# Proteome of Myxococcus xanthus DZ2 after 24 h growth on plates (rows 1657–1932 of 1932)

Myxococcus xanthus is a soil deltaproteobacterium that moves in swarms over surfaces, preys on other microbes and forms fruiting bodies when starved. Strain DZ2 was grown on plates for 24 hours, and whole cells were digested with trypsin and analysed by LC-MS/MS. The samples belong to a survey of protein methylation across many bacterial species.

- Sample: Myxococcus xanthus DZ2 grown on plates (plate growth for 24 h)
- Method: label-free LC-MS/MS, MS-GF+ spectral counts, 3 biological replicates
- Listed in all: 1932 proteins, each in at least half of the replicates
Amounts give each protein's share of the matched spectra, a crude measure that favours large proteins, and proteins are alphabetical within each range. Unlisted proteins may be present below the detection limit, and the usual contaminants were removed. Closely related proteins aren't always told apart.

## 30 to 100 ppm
gene or accession	protein name
AAD45389.1	histidine protein kinase AsgD
AAV40994.1	
clpS	ATP-dependent Clp protease adapter protein ClpS
clpX	ATP-dependent Clp protease ATP-binding subunit ClpX
csgA	C-signal
cysD	Sulfate adenylyltransferase subunit 2
dnaJ	Chaperone protein DnaJ
engB	Probable GTP-binding protein EngB
fabZ	3-hydroxyacyl-[acyl-carrier-protein] dehydratase FabZ
fmt	Methionyl-tRNA formyltransferase
folD1	Bifunctional protein FolD 1
gatB	Aspartyl/glutamyl-tRNA(Asn/Gln) amidotransferase subunit B
infA	Translation initiation factor IF-1
lpxD	UDP-3-O-acylglucosamine N-acyltransferase
miaB	tRNA-2-methylthio-N(6)-dimethylallyladenosine synthase
murC	UDP-N-acetylmuramate--L-alanine ligase
panB	3-methyl-2-oxobutanoate hydroxymethyltransferase
plsX	Phosphate acyltransferase
rpsT	Small ribosomal subunit protein bS20
rsmG	Ribosomal RNA small subunit methyltransferase G
ruvB	Holliday junction branch migration complex subunit RuvB
smc	Chromosome partition protein Smc
trpD	Anthranilate phosphoribosyltransferase
WP_002639669.1	integration host factor subunit alpha
WP_011550179.1	hypothetical protein
WP_011550219.1	thioesterase, partial
WP_011550259.1	acetyltransferase
WP_011550262.1	hypothetical protein
WP_011550423.1	mercuric reductase, partial
WP_011550482.1	metallophosphatase
WP_011550539.1	GTP-binding protein YchF
WP_011550602.1	foldase
WP_011550612.1	NADH pyrophosphatase
WP_011550666.1	hypothetical protein
WP_011550718.1	serine protease
WP_011550752.1	hypothetical protein
WP_011550757.1	aldehyde dehydrogenase
WP_011550765.1	hypothetical protein
WP_011550838.1	transcriptional regulator
WP_011550839.1	hypothetical protein
WP_011550878.1	hypothetical protein
WP_011550891.1	hypothetical protein
WP_011550928.1	peptidase M10
WP_011550948.1	hypothetical protein
WP_011551034.1	hypothetical protein
WP_011551161.1	sulfatase
WP_011551207.1	transcriptional regulator
WP_011551219.1	hypothetical protein
WP_011551221.1	UDP-N-acetyl glucosamine 2-epimerase
WP_011551295.1	phospholipase
WP_011551341.1	hypothetical protein
WP_011551365.1	NUDIX hydrolase
WP_011551379.1	ABC transporter substrate-binding protein
WP_011551390.1	guanylate cyclase
WP_011551429.1	hypothetical protein
WP_011551452.1	hypothetical protein
WP_011551495.1	two-component system response regulator
WP_011551524.1	aspartate aminotransferase
WP_011551531.1	methyl-accepting chemotaxis protein
WP_011551540.1	hypothetical protein
WP_011551546.1	transcriptional regulator
WP_011551706.1	epimerase
WP_011551707.1	acyltransferase
WP_011551714.1	peptide synthetase
WP_011551760.1	carboxylesterase
WP_011551803.1	hypothetical protein
WP_011551819.1	DNA-directed RNA polymerase sigma-70 factor
WP_011551910.1	hypothetical protein
WP_011552017.1	hypothetical protein
WP_011552023.1	hypothetical protein
WP_011552040.1	NAD-dependent epimerase
WP_011552095.1	non-canonical purine NTP pyrophosphatase
WP_011552174.1	cell envelope biogenesis protein OmpA
WP_011552327.1	glycine/betaine ABC transporter
WP_011552352.1	hypothetical protein
WP_011552377.1	lipoprotein
WP_011552410.1	sulfite reductase subunit alpha
WP_011552441.1	hypothetical protein
WP_011552454.1	acyl-CoA dehydrogenase
WP_011552482.1	ABC transporter
WP_011552488.1	hypothetical protein
WP_011552498.1	hypothetical protein
WP_011552531.1	hypothetical protein
WP_011552586.1	general secretion pathway protein GspC
WP_011552589.1	pmbA/tldD protein
WP_011552625.1	di-trans,poly-cis-decaprenylcistransferase
WP_011552631.1	hypothetical protein
WP_011552656.1	protein kinase
WP_011552673.1	quinolinate synthetase
WP_011552697.1	CarD family transcriptional regulator
WP_011552717.1	penicillin-binding protein 2
WP_011552720.1	hypothetical protein
WP_011552745.1	matrixin
WP_011552751.1	methyl-accepting chemotaxis protein
WP_011552752.1	two-component system response regulator
WP_011552766.1	enoyl-CoA hydratase
WP_011552789.1	hypothetical protein
WP_011552860.1	hypothetical protein
WP_011552868.1	DNA polymerase III subunit delta
WP_011552870.1	hypothetical protein
WP_011552872.1	PBS lyase
WP_011552902.1	dehydrogenase
WP_011552956.1	
WP_011553012.1	GTP cyclohydrolase I FolE
WP_011553013.1	FAD-linked oxidase
WP_011553022.1	MarR family transcriptional regulator
WP_011553045.1	
WP_011553077.1	dephospho-CoA kinase
WP_011553108.1	hypothetical protein
WP_011553116.1	alpha-L-glutamate ligase
WP_011553134.1	social gliding motility protein Tgl
WP_011553184.1	hypothetical protein
WP_011553212.1	cell envelope biogenesis protein OmpA
WP_011553258.1	hypothetical protein
WP_011553265.1	prephenate dehydratase
WP_011553268.1	ubiquinol-cytochrome c reductase
WP_011553325.1	hypothetical protein
WP_011553330.1	peptidase S8
WP_011553559.1	2-succinyl-6-hydroxy-2,4-cyclohexadiene-1-carboxylate synthase
WP_011553593.1	hypothetical protein
WP_011553665.1	2,3-dihydro-2,3-dihydroxybenzoate dehydrogenase
WP_011553712.1	glycosyl hydrolase
WP_011553771.1	hypothetical protein
WP_011553795.1	cyclic nucleotide-binding protein
WP_011553821.1	RNA 3'-terminal-phosphate cyclase
WP_011553955.1	3-hydroxy-3-methylglutaryl-ACP synthase
WP_011553957.1	biosynthesis cluster domain-containing protein
WP_011553982.1	alpha/beta hydrolase
WP_011553994.1	hypothetical protein
WP_011554038.1	GGDEF domain-containing protein
WP_011554047.1	acetyl-CoA carboxylase carboxyltransferase subunit alpha
WP_011554073.1	hypothetical protein
WP_011554164.1	acetyltransferase
WP_011554178.1	hemolysin D
WP_011554215.1	molybdopterin molybdenumtransferase MoeA
WP_011554219.1	hypothetical protein
WP_011554228.1	imidazoleglycerol-phosphate dehydratase
WP_011554243.1	acetoacetate metabolism regulatory protein AtoC
WP_011554341.1	hypothetical protein
WP_011554342.1	hypothetical protein
WP_011554354.1	dihydropteroate synthase
WP_011554356.1	polyisoprenoid-binding protein
WP_011554444.1	two-component system sensor histidine kinase/response regulator
WP_011554461.1	diguanylate cyclase response regulator
WP_011554522.1	polyketide synthase
WP_011554552.1	serine/threonine protein kinase
WP_011554554.1	TonB-dependent receptor
WP_011554565.1	hypothetical protein
WP_011554591.1	non-ribosomal peptide synthase
WP_011554593.1	non-ribosomal peptide synthetase
WP_011554611.1	glycosyl transferase
WP_011554638.1	exodeoxyribonuclease VII small subunit
WP_011554641.1	FHA domain-containing protein
WP_011554659.1	general secretion pathway protein GspE
WP_011554666.1	two-component system response regulator
WP_011554674.1	transcriptional regulator
WP_011554772.1	two-component system response regulator
WP_011554790.1	type VI secretion system protein IcmF
WP_011554792.1	hypothetical protein
WP_011554817.1	hypothetical protein
WP_011554897.1	cytochrome P450
WP_011554934.1	hypothetical protein
WP_011554981.1	Fe-S protein assembly co-chaperone HscB
WP_011555047.1	thymidine kinase
WP_011555060.1	gamma-glutamyl-gamma-aminobutyrate hydrolase
WP_011555067.1	hypothetical protein
WP_011555097.1	two-component sensor histidine kinase
WP_011555116.1	chemotaxis response regulator protein-glutamate methylesterase
WP_011555134.1	deoxyguanosinetriphosphate triphosphohydrolase
WP_011555164.1	membrane protein
WP_011555219.1	hypothetical protein
WP_011555222.1	hypothetical protein
WP_011555290.1	multifunctional 2',3'-cyclic-nucleotide 2'-phosphodiesterase/5'-nucleotidase/3'-nucleotidase
WP_011555299.1	hypothetical protein
WP_011555304.1	iron donor protein CyaY
WP_011555332.1	glycosyl transferase family 2
WP_011555378.1	hypothetical protein
WP_011555449.1	hypothetical protein
WP_011555527.1	type IV secretion protein Rhs
WP_011555529.1	nicotinate phosphoribosyltransferase
WP_011555547.1	crotonase
WP_011555551.1	cell division protein FtsZ
WP_011555593.1	hypothetical protein
WP_011555690.1	hypothetical protein
WP_011555726.1	pilus assembly protein PilN
WP_011555732.1	ABC transporter
WP_011555781.1	hypothetical protein
WP_011555804.1	Fis family transcriptional regulator
WP_011555837.1	protein kinase
WP_011555853.1	homoserine O-acetyltransferase
WP_011555892.1	ATP--cob(I)alamin adenosyltransferase
WP_011555991.1	cobalamin-binding protein
WP_011556006.1	extradiol dioxygenase
WP_011556130.1	L-serine ammonia-lyase
WP_011556172.1	hypothetical protein
WP_011556217.1	hypothetical protein
WP_011556416.1	MarR family transcriptional regulator
WP_011556496.1	histidine triad nucleotide-binding protein
WP_011556501.1	cyclase
WP_011556507.1	hypothetical protein
WP_011556548.1	hypothetical protein
WP_011556550.1	peroxiredoxin
WP_011556575.1	hypothetical protein
WP_011556577.1	hypothetical protein
WP_011556617.1	chemotaxis protein CheA
WP_011556634.1	hypothetical protein
WP_011556719.1	hypothetical protein
WP_011556757.1	hypothetical protein
WP_011556785.1	gliding motility protein
WP_011556791.1	histidine kinase
WP_011556823.1	amidinotransferase
WP_011556876.1	histidine kinase
WP_011556884.1	chemotaxis protein CheW
WP_011556904.1	acetyltransferase
WP_011556923.1	hypothetical protein
WP_011556944.1	molecular chaperone DnaK
WP_011556946.1	PAS domain-containing sensor histidine kinase
WP_011557069.1	hypothetical protein
WP_011557127.1	serine/threonine protein kinase
WP_011557257.1	hypothetical protein
WP_011557260.1	peptide deformylase
WP_011557263.1	hypothetical protein
WP_011557353.1	colanic acid biosynthesis glycosyltransferase WcaL
WP_011557359.1	WecB/TagA/CpsF family glycosyl transferase
WP_011557411.1	membrane protein
WP_020477597.1	Undecaprenyl-phosphate N-acetylglucosaminyl 1-phosphate transferase
WP_020477617.1	diguanylate phosphodiesterase
WP_020477643.1	serine/threonine protein kinase
WP_020477654.1	chemotaxis protein W
WP_020477730.1	cytochrome c
WP_020477757.1	hypothetical protein
WP_020477838.1	hypothetical protein
WP_020477880.1	serine/threonine protein kinase
WP_020477949.1	mannose-6-phosphate isomerase
WP_020477969.1	late embryogenesis abundant protein
WP_020478107.1	hypothetical protein
WP_020478111.1	tRNA pseudouridine synthase D
WP_020478217.1	hypothetical protein
WP_020478229.1	2-isopropylmalate synthase
WP_020478365.1	DUSAM domain-containing protein
WP_020478451.1	molecular chaperone DnaK
WP_020478469.1	hypothetical protein
WP_020478504.1	hypothetical protein
WP_020478547.1	inositol monophosphatase
WP_020478689.1	hypothetical protein
WP_020478719.1	hypothetical protein
WP_020478734.1	hypothetical protein
WP_020478798.1	serine/threonine protein kinase
WP_020478918.1	NADH-quinone oxidoreductase subunit L
WP_020478940.1	hypothetical protein
WP_020479026.1	PBS lyase
WP_020480693.1	hypothetical protein
WP_026113769.1	chromosome segregation protein SMC
WP_026113787.1	signal recognition particle-docking protein FtsY
WP_026113788.1	hypothetical protein
WP_026113875.1	triacylglycerol lipase
WP_026113913.1	exopolyphosphatase
WP_026113915.1	hypothetical protein
WP_026113986.1	acetyl CoA synthetase subunit alpha
WP_026114149.1	putative Fe-S cluster assembly protein SufT
WP_026114173.1	16S rRNA maturation RNase YbeY
WP_026114189.1	caib/baif family protein
WP_026114204.1	CoA transferase
WP_026114227.1	histidine kinase
WP_026114263.1	oxidoreductase
WP_026114272.1	ATP-binding protein
WP_026114288.1	hypothetical protein
WP_043611763.1	translation factor Sua5
WP_043611765.1	malto-oligosyltrehalose synthase
WP_043612713.1	ribonuclease III
WP_043612900.1	bacillithiol biosynthesis cysteine-adding enzyme BshC
WP_043612936.1	hypothetical protein
WP_043613122.1	prolyl aminopeptidase
WP_043613135.1	histidine phosphatase
WP_043613138.1	esterase
WP_043613399.1	hypothetical protein